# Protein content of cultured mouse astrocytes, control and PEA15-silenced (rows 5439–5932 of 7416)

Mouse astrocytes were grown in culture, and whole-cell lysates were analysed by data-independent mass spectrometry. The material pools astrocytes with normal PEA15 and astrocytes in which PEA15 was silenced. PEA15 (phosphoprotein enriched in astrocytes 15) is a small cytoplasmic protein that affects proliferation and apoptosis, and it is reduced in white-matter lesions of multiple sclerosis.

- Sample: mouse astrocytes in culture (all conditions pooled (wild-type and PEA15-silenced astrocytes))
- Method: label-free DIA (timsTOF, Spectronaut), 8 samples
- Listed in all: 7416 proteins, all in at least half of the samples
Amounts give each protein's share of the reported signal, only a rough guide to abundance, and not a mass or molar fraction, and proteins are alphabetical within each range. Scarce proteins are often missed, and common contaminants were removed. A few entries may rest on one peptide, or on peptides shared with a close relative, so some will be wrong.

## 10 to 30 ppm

- Aars2
- Abca7
- Abca9
- Abcc5
- Abcg1
- Abcg2
- Ablim2
- Acot2
- Actr10
- Adam15
- Adcy8
- Afg2a
- Afg3l1
- Agap1
- Agap3
- Ago1
- Agrn
- Akap5
- Akap8l
- Akr1b7
- Alad
- Alg14
- Ammecr1l
- Amph
- Anapc13
- Ankrd13c
- Ankrd46
- Ankzf1
- Ap5b1
- Ap5m1
- Aplf
- Apobec1
- Aqr
- Arb2a
- Arfip2
- Arhgef18
- Arhgef2
- Arih2
- Arl10
- As3mt
- Asb6
- Ascc1
- Atg4c
- Atm
- Atn1
- Atp11c
- Atp6ap2
- Atpaf2
- Bbs5
- Bbs7
- Bcar3
- Bcl2
- Bfar
- Birc2
- Bloc1s2
- Bloc1s3
- Bmp1
- Bnip3
- Brms1l
- C2cd2
- C3
- Caap1
- Ccdc102a
- Ccdc28b
- Ccdc8
- Ccdc90b
- Ccnt2
- Cd151
- Cd276
- Cdc40
- Cend1
- Cenpq
- Cep104
- Cep162
- Cep76
- Cep89
- Cert1
- Cfap410
- Chac2
- Chd6
- Chrdl1
- Ciao3
- Cic
- Cit
- Ckap2
- Clasrp
- Clcn6
- Cluap1
- Cmip
- Cmtm6
- Cnep1r1
- Cnnm2
- Cnot8
- Col18a1
- Comtd1
- Copz2
- Cox7a2l
- Cpeb4
- Cracd
- Crcp
- Crygs
- Ctdsp1
- Cttnbp2
- Custos
- Cwc22
- Cxxc1
- Cyfip2
- Daam2
- Dalrd3
- Dapp1
- Dcaf13
- Dda1
- Ddx24
- Ddx52
- Dennd1b
- Denr
- Dhcr24
- Dhtkd1
- Diaph2
- Dipk2a
- Dixdc1
- Dnaaf10
- Dnajc28
- Dph5
- Dpyd
- Drap1
- Dyrk1b
- Ecsit
- Eef2kmt
- Efhc1
- Efr3a
- Ehbp1
- Ehhadh
- Ehmt1
- Ehmt2
- Eif2ak4
- Eif4e3
- Elmod1
- Elp5
- Eml2
- Eml3
- Entpd1
- Ep400
- Epb41l1
- Epb41l4a
- Epha5
- Eppk1
- Ercc2
- Ercc3
- Ercc5
- Ergic2
- Etnk1
- Evc
- Extl2
- Faah
- Fabp3
- Faim
- Fam110a
- Fam50a
- Fbxl15
- Fbxo21
- Fbxo42
- Fem1aa
- Ferry3
- Fes
- Fgd1
- Fggy
- Frmd4b
- Frmd5
- Fut8
- Fyb1
- Fzd2
- Galnt17
- Gas7
- Gatad2b
- Gatb
- Gbp5
- Gcc1
- Gemin5
- Get4
- Gga3
- Ggta1
- Gigyf2
- Ginm1
- Gnptg
- Golim4
- Golm1
- Gprc5a
- Gria3
- Grpel2
- Gsdme
- Gtf3c5
- Gxylt2
- Gys1
- Haus8
- Hdac2
- Hdac3
- Hdac5
- Hdgfl2
- Hdgfl3
- Hebp2
- Hkdc1
- Hmbox1
- Hmgn5
- Homer3
- Hps1
- Ifitm2
- Ifngr1
- Igfbp3
- Igsf11
- Il18
- Il6st
- Ildr2
- Impdh1
- Inpp5e
- Ints10
- Ints14
- Ints5
- Ints7
- Intu
- Irf2bp1
- Irs1
- Isy1
- Itprip
- Itsn2
- Kat8
- Kbtbd11
- Kcnn3
- Kct2
- Kdm4a
- Kdm4b
- Kdm5b
- Keap1
- Kiaa0319l
- Kif1b
- Kif1c
- Kif27
- Klhdc2
- Klhl1
- Klhl20
- Lama5
- Ldb1
- Ldhd
- Leng8
- Lgalsl
- Lipt1
- Lrrc23
- Ly86
- Lyst
- Lzts2
- Magi2
- Magi3
- Maip1
- Map4k3
- Mapk4
- Marf1
- Mast2
- Mcee
- Mcf2l
- Med24
- Med9
- Mest
- Mfsd8
- Mitd1
- Mkln1
- Mknk1
- Mlycd
- Mphosph8
- Mpp7
- Mrpl20
- Mrpl45
- Mrps24
- Mt1
- Mtco1
- Mtmr1
- Mtres1
- Mycbp
- Myo16
- Myorg
- Nadsyn1
- Nanp
- Nat1
- Nbn
- Nbr1
- Ncs1
- Ndrg4
- Ndufaf3
- Ndufaf4
- Ndufv3
- Nefm
- Neu1
- Nfatc2
- Nhsl3
- Nip7
- Noct
- Nos1ap
- Nr3c1
- Nrp2
- Nufip2
- Nup88
- Oma1
- Otulin
- Oxld1
- P4htm
- Pak1ip1
- Pcnp
- Pdcl
- Pdcl3
- Pde3a
- Pdgfrb
- Pdia5
- Pfkfb2
- Phf21a
- Phf6
- Phip
- Phkg2
- Phospho2
- Pick1
- Pik3ap1
- Pik3cb
- Pik3r2
- Pitpnm3
- Plat
- Plcb1
- Plk1
- Plrg1
- Plxna4
- Pold3
- Polr2h
- Polr2j
- Polr3h
- Pomt2
- Pop5
- Ppl
- Ppp1r8
- Pptc7
- Praf2
- Prr12
- Psd2
- Psen2
- Ptgfrn
- Ptma
- Ptpn21
- Ptprg
- Pyhin1
- Q5EBG8, Uncharacterized protein C1orf50 homolog
- Q8WUR0, Protein C19orf12 homolog
- Q9CRC3, UPF0235 protein C15orf40 homolog
- Q9D937, Uncharacterized protein C11orf98 homolog
- R3hdm2
- Rab22a
- Rab34
- Rab3a
- Rab3il1
- Ralgapa2
- Rasa4
- Rbks
- Rbm15
- Rcbtb2
- Rce1
- Rchy1
- Rdh14
- Rdh5
- Rfc1
- Rgs20
- Rhoj
- Ric8b
- Rif1
- Rmdn2
- Rnf126
- Rnf141
- Robo2
- Rpain
- Rpl7l1
- Rps6kb1
- Rps6kc1
- Rragc
- Rrm2b
- Rrp8
- Rspry1
- Rtf1
- Rxrb
- S100a4
- S100g
- Sall1
- Sall3
- Sap30
- Sbno1
- Scaf1
- Scoc
- Sdsl
- Senp8
- Septin6
- Serpina3n
- Sez6
- Sft2d2
- Sigmar1
- Sik2
- Sik3
- Sike1
- Sin3b
- Slc25a30
- Slc25a35
- Slc30a5
- Slc35f6
- Slc44a2
- Slc8a1
- Slc8a2
- Slc9a7
- Sntb1
- Spata2
- Spc24
- Spice1
- Sppl2b
- Srgap2
- Ssbp3
- Stau1
- Steap2
- Stk36
- Strn4
- Stx2
- Stx3
- Stx4
- Sub1
- Supt4h1a/Supt4h1b
- Syn1
- Szt2
- Tacc2
- Taf6
- Tango2
- Tax1bp1
- Tbc1d1
- Tbc1d23
- Tbcc
- Tbck
- Tcf25
- Tctn3
- Tekt1
- Tfrc
- Them6
- Thoc7
- Tmco4
- Tmem161a
- Tmem175
- Tmem209
- Tmem237
- Tmem256
- Tmtc4
- Tnfaip8l2
- Tnrc6b
- Tpgs1
- Tram1
- Trappc11
- Trappc12
- Trappc13
- Trex1
- Trim30a
- Trip13
- Trmt1l
- Tsc2
- Tsku
- Tsr2
- Ttc3
- Ttc39b
- Ttf2
- Tubgcp4
- Tubgcp6
- Txn2
- Txnrd3
- Tyw1
- Uap1
- Ubash3b
- Ublcp1
- Ubtd2
- Uck2
- Ulk4
- Uros
- Use1
- Usp38
- Usp40
- Utp4
- Vamp7
- Vezt
- Vldlr
- Wdr75
- Xaf1
- Xdh
- Xpc
- Xylb
- Znf207
- Znf280c
- Znf593
- Znf830
- Zyg11b